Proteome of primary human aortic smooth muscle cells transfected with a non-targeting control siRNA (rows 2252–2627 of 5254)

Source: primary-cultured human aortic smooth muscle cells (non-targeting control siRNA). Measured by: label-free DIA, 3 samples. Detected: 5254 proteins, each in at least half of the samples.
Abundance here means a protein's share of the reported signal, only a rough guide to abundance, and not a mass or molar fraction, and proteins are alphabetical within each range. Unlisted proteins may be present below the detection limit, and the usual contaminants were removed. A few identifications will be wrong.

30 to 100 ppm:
- ATP-binding cassette sub-family F member 1 (ABCF1)
- ATP-binding cassette sub-family F member 3 (ABCF3)
- Active breakpoint cluster region-related protein (ABR)
- Costars family protein ABRACL (ABRACL)
- Acetyl-CoA carboxylase 1 (ACACA)
- Acetyl-CoA carboxylase 2 (ACACB)
- Complex I assembly factor ACAD9, mitochondrial (ACAD9)
- Apoptotic chromatin condensation inducer in the nucleus (ACIN1)
- Disintegrin and metalloproteinase domain-containing protein 17 (ADAM17)
- Adenylate cyclase type 3 (ADCY3)
- Adenosine kinase (ADK)
- Adenylosuccinate lyase (ADSL)
- 1-acyl-sn-glycerol-3-phosphate acyltransferase alpha (AGPAT1)
- Alkyldihydroxyacetonephosphate synthase, peroxisomal (AGPS)
- Protein ELYS (AHCTF1)
- A-kinase anchor protein 1, mitochondrial (AKAP1)
- Chitobiosyldiphosphodolichol beta-mannosyltransferase (ALG1)
- Ankyrin-3 (ANK3)
- Rabankyrin-5 (ANKFY1)
- Ankyrin repeat and KH domain-containing protein 1 (ANKHD1)
- Anthrax toxin receptor 1 (ANTXR1)
- MICOS complex subunit MIC27 (APOOL)
- DCC-interacting protein 13-alpha (APPL1)
- ADP-ribosylation factor GTPase-activating protein 2 (ARFGAP2)
- Rho GTPase-activating protein 22 (ARHGAP22)
- Rho GTPase-activating protein 35 (ARHGAP35)
- Rho guanine nucleotide exchange factor 12 (ARHGEF12)
- Rho guanine nucleotide exchange factor 17 (ARHGEF17)
- Rho guanine nucleotide exchange factor 40 (ARHGEF40)
- Armadillo repeat-containing X-linked protein 1 (ARMCX1)
- Armadillo repeat-containing X-linked protein 3 (ARMCX3)
- Argininosuccinate lyase (ASL)
- Polyamine-transporting ATPase 13A3 (ATP13A3)
- ATPase inhibitor, mitochondrial (ATP5IF1)
- V-type proton ATPase subunit E 1 (ATP6V1E1)
- Large proline-rich protein BAG6 (BAG6)
- Bargin (BARGIN)
- Pre-mRNA-splicing factor SPF27 (BCAS2)
- Branched-chain-amino-acid aminotransferase, mitochondrial (BCAT2)
- Protein bicaudal D homolog 2 (BICD2)
- Bleomycin hydrolase (BLMH)
- BolA-like protein 1 (BOLA1)
- BRO1 domain-containing protein BROX (BROX)
- Ashwin (C2orf49)
- Calcium-binding and coiled-coil domain-containing protein 2 (CALCOCO2)
- F-actin-uncapping protein LRRC16A (CARMIL1)
- Coiled-coil and C2 domain-containing protein 1A (CC2D1A)
- Coiled-coil and C2 domain-containing protein 1B (CC2D1B)
- Coiled-coil domain-containing protein 134 (CCDC134)
- Coiled-coil domain-containing protein 93 (CCDC93)
- Anaphase-promoting complex subunit CDC26 (CDC26)
- Serine/threonine-protein kinase MRCK beta (CDC42BPB)
- Cdc42 effector protein 1 (CDC42EP1)
- Cyclin-dependent kinase 5 (CDK5)
- CDK5 regulatory subunit-associated protein 3 (CDK5RAP3)
- Chromodomain-helicase-DNA-binding protein 4 (CHD4)
- Protein Churchill (CHURC1)
- H(+)/Cl(-) exchange transporter 7 (CLCN7)
- Mitochondrial disaggregase (CLPB)
- CCR4-NOT transcription complex subunit 2 (CNOT2)
- CCR4-NOT transcription complex subunit 3 (CNOT3)
- 2',3'-cyclic-nucleotide 3'-phosphodiesterase (CNP)
- Collagen alpha-5(IV) chain (COL4A5)
- COP9 signalosome complex subunit 2 (COPS2)
- Cleavage and polyadenylation specificity factor subunit 1 (CPSF1)
- Cytokine receptor-like factor 1 (CRLF1)
- Very large A-kinase anchor protein (CRYBG3)
- Quinone oxidoreductase (CRYZ)
- Casein kinase II subunit alpha (CSNK2A1)
- Casein kinase II subunit alpha 3 (CSNK2A3)
- Cleavage stimulation factor subunit 1 (CSTF1)
- CTTNBP2 N-terminal-like protein (CTTNBP2NL)
- Spliceosome-associated protein CWC15 homolog (CWC15)
- Lanosterol 14-alpha demethylase (CYP51A1)
- Death-associated protein kinase 3 (DAPK3)
- Dynactin subunit 6 (DCTN6)
- Probable ATP-dependent RNA helicase DDX27 (DDX27)
- 7-dehydrocholesterol reductase (DHCR7)
- Putative dehydrogenase/reductase SDR family member 4-like 1 (DHRS4L1)
- Dehydrogenase/reductase SDR family member 4-like 2 (DHRS4L2)
- Endoribonuclease Dicer (DICER1)
- DIS3-like exonuclease 1 (DIS3L)
- Disks large homolog 1 (DLG1)
- Disks large-associated protein 4 (DLGAP4)
- Disks large-associated protein 5 (DLGAP5)
- DnaJ homolog subfamily A member 1 (DNAJA1)
- DnaJ homolog subfamily A member 3, mitochondrial (DNAJA3)
- DnaJ homolog subfamily C member 13 (DNAJC13)
- DnaJ homolog subfamily C member 7 (DNAJC7)
- Deoxyribonuclease-1-like 1 (DNASE1L1)
- Aspartyl aminopeptidase (DNPEP)
- 5-hydroxymethyl-dUMP N-hydrolase (DNPH1)
- Deoxyhypusine hydroxylase (DOHH)
- Dolichol-phosphate mannosyltransferase subunit 1 (DPM1)
- Protein C-mannosyl-transferase DPY19L1 (DPY19L1)
- Protein dpy-30 homolog (DPY30)
- Eukaryotic translation initiation factor 1 (EIF1)
- Translation initiation factor eIF2B subunit alpha (EIF2B1)
- Eukaryotic translation initiation factor 2D (EIF2D)
- Eukaryotic translation initiation factor 4E type 2 (EIF4E2)
- Elongator complex protein 3 (ELP3)
- EGF domain-specific O-linked N-acetylglucosamine transferase (EOGT)
- Band 4.1-like protein 1 (EPB41L1)
- Ephrin type-B receptor 2 (EPHB2)
- Epiplakin (EPPK1)
- ERBB receptor feedback inhibitor 1 (ERRFI1)
- FAS-associated death domain protein (FADD)
- Oxaloacetate tautomerase FAHD2B, mitochondrial (FAHD2B)
- Flap endonuclease 1 (FEN1)
- FERM domain-containing protein 8 (FRMD8)
- Putative FERM domain-containing protein FRMD8P1 (FRMD8P1)
- 40S small subunit processome assembly factor 1 (FSAF1)
- Alpha-ketoglutarate-dependent dioxygenase FTO (FTO)
- Lysosomal acid glucosylceramidase (GBA1)
- Golgi-specific brefeldin A-resistance guanine nucleotide exchange factor 1 (GBF1)
- Gem-associated protein 5 (GEMIN5)
- Gem-associated protein 6 (GEMIN6)
- Elongation factor G, mitochondrial (GFM1)
- Glutathione hydrolase 5 proenzyme (GGT5)
- Gap junction alpha-1 protein (GJA1)
- Glutaminase kidney isoform, mitochondrial (GLS)
- Cytokine-like nuclear factor N-PAC (GLYR1)
- GMP reductase 2 (GMPR2)
- Guanine nucleotide-binding protein G(q) subunit alpha (GNAQ)
- Guanine nucleotide-binding protein subunit beta-4 (GNB4)
- Bifunctional UDP-N-acetylglucosamine 2-epimerase/N-acetylmannosamine kinase (GNE)
- Golgi integral membrane protein 4 (GOLIM4)
- Golgi membrane protein 1 (GOLM1)
- COP9 signalosome complex subunit 1 (GPS1)
- Glutathione reductase, mitochondrial (GSR)
- General transcription factor 3C polypeptide 1 (GTF3C1)
- Hematopoietic lineage cell-specific protein (HCLS1)
- Haloacid dehalogenase-like hydrolase domain-containing protein 2 (HDHD2)
- Hephaestin (HEPH)
- 3-hydroxyisobutyrate dehydrogenase, mitochondrial (HIBADH)
- Heterogeneous nuclear ribonucleoprotein A0 (HNRNPA0)
- Serine protease HTRA1 (HTRA1)
- Isoamyl acetate-hydrolyzing esterase 1 homolog (IAH1)
- Insulin-like growth factor-binding protein 4 (IGFBP4)
- Interleukin-18 (IL18)
- Interleukin-6 receptor subunit beta (IL6ST)
- Importin-7 (IPO7)
- Immunity-related GTPase family Q protein (IRGQ)
- Ubiquitin-like protein ISG15 (ISG15)
- E3 ubiquitin-protein ligase KCMF1 (KCMF1)
- BTB/POZ domain-containing adapter for CUL3-mediated RhoA degradation protein 3 (KCTD10)
- Vascular endothelial growth factor receptor 2 (KDR)
- KRR1 small subunit processome component homolog (KRR1)
- Glutathione S-transferase LANCL1 (LANCL1)
- LEM domain-containing protein 2 (LEMD2)
- Lysyl oxidase homolog 4 (LOXL4)
- U6 snRNA-associated Sm-like protein LSm1 (LSM1)
- Leucine zipper transcription factor-like protein 1 (LZTFL1)
- Cation-dependent mannose-6-phosphate receptor (M6PR)
- Lysosomal alpha-mannosidase (MAN2B1)
- Microtubule-associated protein 1S (MAP1S)
- MARCKS-related protein (MARCKSL1)
- MAP/microtubule affinity-regulating kinase 3 (MARK3)
- Methylcrotonoyl-CoA carboxylase beta chain, mitochondrial (MCCC2)
- Multiple coagulation factor deficiency protein 2 (MCFD2)
- DNA replication licensing factor MCM6 (MCM6)
- NADP-dependent malic enzyme (ME1)
- NAD-dependent malic enzyme, mitochondrial (ME2)
- Methyltransferase-like 26 (METTL26)
- Microfibrillar-associated protein 1 (MFAP1)
- Alpha-1,3-mannosyl-glycoprotein 2-beta-N-acetylglucosaminyltransferase (MGAT1)
- Glutathione S-transferase 3, mitochondrial (MGST3)
- E3 ubiquitin-protein ligase makorin-2 (MKRN2)
- MLX-interacting protein (MLXIP)
- MMS19 nucleotide excision repair protein homolog (MMS19)
- Methylmalonyl-CoA mutase, mitochondrial (MMUT)
- MOB kinase activator 1B (MOB1B)
- U3 small nucleolar ribonucleoprotein protein MPP10 (MPHOSPH10)
- Large ribosomal subunit protein uL10m (MRPL10)
- Large ribosomal subunit protein mL37 (MRPL37)
- Large ribosomal subunit protein mL39 (MRPL39)
- Large ribosomal subunit protein mL44 (MRPL44)
- Large ribosomal subunit protein mL45 (MRPL45)
- Large ribosomal subunit protein mL48 (MRPL48)
- Small ribosomal subunit protein uS10m (MRPS10)
- Small ribosomal subunit protein uS17m (MRPS17)
- Small ribosomal subunit protein mS31 (MRPS31)
- Small ribosomal subunit protein uS7m (MRPS7)
- mRNA turnover protein 4 homolog (MRTO4)
- Mitochondrial fission regulator 1-like (MTFR1L)
- Exosome RNA helicase MTR4 (MTREX)
- E3 ubiquitin-protein ligase MYCBP2 (MYCBP2)
- Unconventional myosin-Va (MYO5A)
- Unconventional myosin-Vb (MYO5B)
- N-alpha-acetyltransferase 50 (NAA50)
- Nucleus accumbens-associated protein 1 (NACC1)
- Alpha-N-acetylglucosaminidase (NAGLU)
- Nucleosome assembly protein 1-like 5 (NAP1L5)
- Nuclear cap-binding protein subunit 1 (NCBP1)
- Nuclear receptor coactivator 7 (NCOA7)
- NADH dehydrogenase [ubiquinone] 1 alpha subcomplex subunit 11 (NDUFA11)
- NADH dehydrogenase [ubiquinone] 1 alpha subcomplex subunit 12 (NDUFA12)
- NADH dehydrogenase [ubiquinone] 1 beta subcomplex subunit 6 (NDUFB6)
- NADH dehydrogenase [ubiquinone] 1 subunit C2 (NDUFC2)
- NADH dehydrogenase [ubiquinone] 1 subunit C2, isoform 2 (NDUFC2-KCTD14)
- NADH dehydrogenase [ubiquinone] iron-sulfur protein 2, mitochondrial (NDUFS2)
- Nuclear factor 1 B-type (NFIB)
- Transcriptional repressor NF-X1 (NFX1)
- Nipped-B-like protein (NIPBL)
- Neurolysin, mitochondrial (NLN)
- 60S ribosomal export protein NMD3 (NMD3)
- Nucleoplasmin-3 (NPM3)
- Nuclear receptor-binding protein (NRBP1)
- NudC domain-containing protein 1 (NUDCD1)
- Diphosphoinositol polyphosphate phosphohydrolase 2 (NUDT4)
- Numb-like protein (NUMBL)
- Nuclear pore complex protein Nup214 (NUP214)
- Nucleoporin Nup37 (NUP37)
- Nucleoporin Nup43 (NUP43)
- Nuclear pore complex protein Nup85 (NUP85)
- Protein odr-4 homolog (ODR4)
- Oxysterol-binding protein-related protein 8 (OSBPL8)
- Oxysterol-binding protein-related protein 9 (OSBPL9)
- Protein kinase C and casein kinase substrate in neurons protein 3 (PACSIN3)
- RNA polymerase II-associated factor 1 homolog (PAF1)
- Protein PALS2 (PALS2)
- Lymphokine-activated killer T-cell-originated protein kinase (PBK)
- Pyruvate carboxylase, mitochondrial (PC)
- Pterin-4-alpha-carbinolamine dehydratase (PCBD1)
- Ethanolamine-phosphate cytidylyltransferase (PCYT2)
- Inactive tyrosine-protein kinase PEAK1 (PEAK1)
- Prefoldin subunit 1 (PFDN1)
- Phosphatase and actin regulator 4 (PHACTR4)
- Phosphorylated adapter RNA export protein (PHAX)
- PHD and RING finger domain-containing protein 1 (PHRF1)
- GPI-anchor transamidase component PIGT (PIGT)
- Phosphatidylinositol transfer protein beta isoform (PITPNB)
- Polycystin-2 (PKD2)
- Serine/threonine-protein kinase N2 (PKN2)
- Putative phospholipase B-like 2 (PLBD2)
- 1-phosphatidylinositol 4,5-bisphosphate phosphodiesterase beta-3 (PLCB3)
- 1-phosphatidylinositol 4,5-bisphosphate phosphodiesterase gamma-1 (PLCG1)
- Plastin-1 (PLS1)
- Mitochondrial-processing peptidase subunit alpha (PMPCA)
- Inorganic pyrophosphatase 2, mitochondrial (PPA2)
- Phosphopantothenate--cysteine ligase (PPCS)
- Peptidyl-prolyl cis-trans isomerase-like 4 (PPIL4)
- Protein phosphatase 1A (PPM1A)
- Protein phosphatase 1B (PPM1B)
- Protein phosphatase 1 regulatory subunit 12C (PPP1R12C)
- RelA-associated inhibitor (PPP1R13L)
- Neurabin-2 (PPP1R9B)
- Serine/threonine-protein phosphatase 2A 56 kDa regulatory subunit epsilon isoform (PPP2R5E)
- Serine/threonine-protein phosphatase 4 catalytic subunit (PPP4C)
- Interferon-inducible double-stranded RNA-dependent protein kinase activator A (PRKRA)
- U4/U6 small nuclear ribonucleoprotein Prp3 (PRPF3)
- 26S proteasome non-ATPase regulatory subunit 10 (PSMD10)
- Proteasome assembly chaperone 1 (PSMG1)
- Polypyrimidine tract-binding protein 2 (PTBP2)
- Polypyrimidine tract-binding protein 3 (PTBP3)
- Tyrosine-protein phosphatase non-receptor type 23 (PTPN23)
- Peptidyl-tRNA hydrolase 2, mitochondrial (PTRH2)
- Pentraxin-related protein PTX3 (PTX3)
- Pumilio homolog 1 (PUM1)
- Periodic tryptophan protein 1 homolog (PWP1)
- Pyrroline-5-carboxylate reductase 1, mitochondrial (PYCR1)
- Ras-related protein Rab-32 (RAB32)
- Ras-related protein Rab-34 (RAB34)
- Ras-related protein Rab-5C (RAB5C)
- Rab5 GDP/GTP exchange factor (RABGEF1)
- Geranylgeranyl transferase type-2 subunit beta (RABGGTB)
- Ras-related protein Ral-B (RALB)
- RalA-binding protein 1 (RALBP1)
- Ras-related protein Rap-2c (RAP2C)
- Probable arginine--tRNA ligase, mitochondrial (RARS2)
- Ras GTPase-activating protein nGAP (RASAL2)
- Histone-binding protein RBBP4 (RBBP4)
- RNA-binding protein 14 (RBM14)
- RNA-binding protein 42 (RBM42)
- RAB11-binding protein RELCH (RELCH)
- Raftlin (RFTN1)
- Rho-related GTP-binding protein RhoC (RHOC)
- Rho family-interacting cell polarization regulator 1 (RIPOR1)
- Regulator of microtubule dynamics protein 3 (RMDN3)
- E3 ubiquitin-protein ligase RNF113A (RNF113A)
- E3 ubiquitin-protein ligase BRE1B (RNF40)
- Protein XRP2 (RP2)
- Replication protein A 32 kDa subunit (RPA2)
- Large ribosomal subunit protein eL43 (RPL37A)
- RWD domain-containing protein 1 (RWDD1)
- Sorting and assembly machinery component 50 homolog (SAMM50)
- SAP30-binding protein (SAP30BP)
- Serine--tRNA ligase, mitochondrial (SARS2)
- Secretory carrier-associated membrane protein 3 (SCAMP3)
- SEC14-like protein 2 (SEC14L2)
- Protein transport protein Sec23B (SEC23B)
- Nucleoporin SEH1 (SEH1L)
- Methanethiol oxidase (SELENBP1)
- Selenoprotein H (SELENOH)
- Septin-6 (SEPTIN6)
- Leukocyte elastase inhibitor (SERPINB1)
- SH3 domain-binding protein 1 (SH3BP1)
- SH3 and PX domain-containing protein 2A (SH3PXD2A)
- Sharpin (SHARPIN)
- Signal-induced proliferation-associated 1-like protein 3 (SIPA1L3)
- Solute carrier family 12 member 4 (SLC12A4)
- Mothers against decapentaplegic homolog 1 (SMAD1)
- Mothers against decapentaplegic homolog 5 (SMAD5)
- Stromal membrane-associated protein 1 (SMAP1)
- Structural maintenance of chromosomes protein 3 (SMC3)
- Nonsense-mediated mRNA decay factor SMG9 (SMG9)
- Sorting nexin-17 (SNX17)
- Sorting nexin-5 (SNX5)
- Sorting nexin-7 (SNX7)
- Sperm-associated antigen 5 (SPAG5)
- Testican-1 (SPOCK1)
- SPRY domain-containing protein 4 (SPRYD4)
- Spectrin beta chain, non-erythrocytic 4 (SPTBN4)
- Serum response factor-binding protein 1 (SRFBP1)
- SLIT-ROBO Rho GTPase-activating protein 2 (SRGAP2)
- Serglycin (SRGN)
- Signal recognition particle subunit SRP54 (SRP54)
- Serine/arginine-rich splicing factor 4 (SRSF4)
- Protein phosphatase Slingshot homolog 1 (SSH1)
- Signal transducing adapter molecule 1 (STAM)
- Stonin-1 (STON1)
- Striatin (STRN)
- Striatin-3 (STRN3)
- Syntaxin-binding protein 5 (STXBP5)
- Transcription elongation factor SPT6 (SUPT6H)
- TBC1 domain family member 9B (TBC1D9B)
- Very-long-chain enoyl-CoA reductase (TECR)
- Thrombospondin-2 (THBS2)
- Thimet oligopeptidase (THOP1)
- Transmembrane 9 superfamily member 2 (TM9SF2)
- Transmembrane protein 214 (TMEM214)
- Tropomodulin-2 (TMOD2)
- Transmembrane and ubiquitin-like domain-containing protein 1 (TMUB1)
- Thioredoxin-related transmembrane protein 2 (TMX2)
- Target of Myb1 membrane trafficking protein (TOM1)
- TP53-binding protein 1 (TP53BP1)
- Trafficking protein particle complex subunit 2-like protein (TRAPPC2L)
- Three-prime repair exonuclease 1 (TREX1)
- E3 ubiquitin-protein ligase TRIM32 (TRIM32)
- Telomerase RNA component interacting RNase (TRIR)
- TSC22 domain family protein 4 (TSC22D4)
- Protein tweety homolog 3 (TTYH3)
- Tubulin beta-2B chain (TUBB2B)
- Tubulin gamma-1 chain (TUBG1)
- Tubulin gamma-2 chain (TUBG2)
- Thioredoxin domain-containing protein 9 (TXNDC9)
- Splicing factor U2AF 26 kDa subunit (U2AF1L4)
- Ubiquitin-conjugating enzyme E2 A (UBE2A)
- (E3-independent) E2 ubiquitin-conjugating enzyme (UBE2O)
- Ubiquilin-1 (UBQLN1)
- Ubiquilin-2 (UBQLN2)
- Ubiquitin recognition factor in ER-associated degradation protein 1 (UFD1)
- Uridine 5'-monophosphate synthase (UMPS)
- Unconventional prefoldin RPB5 interactor 1 (URI1)
- Ubiquitin carboxyl-terminal hydrolase 8 (USP8)
- Ubiquitin carboxyl-terminal hydrolase 9Y (USP9Y)
- Vesicle-associated membrane protein 7 (VAMP7)
- Versican core protein (VCAN)
- Deubiquitinating protein VCPIP1 (VCPIP1)
- Vitamin K epoxide reductase complex subunit 1 (VKORC1)
- Vesicle transport through interaction with t-SNAREs homolog 1B (VTI1B)
- Putative WAS protein family homolog 3 (WASH3P)
- WAS protein family homolog 6 (WASH6P)
- WASH complex subunit 5 (WASHC5)
- WW domain-binding protein 11 (WBP11)
- WD repeat-containing protein 13 (WDR13)
- pre-mRNA 3' end processing protein WDR33 (WDR33)
- Wolframin (WFS1)
- Serine/threonine-protein kinase WNK4 (WNK4)
- Xaa-Pro aminopeptidase 3 (XPNPEP3)
- DNA repair protein XRCC4 (XRCC4)
- 5'-3' exoribonuclease 1 (XRN1)
- Protein YIPF3 (YIPF3)
- YTH domain-containing family protein 2 (YTHDF2)
- Zinc finger RNA-binding protein (ZFR)
- Zinc finger SWIM domain-containing protein 8 (ZSWIM8)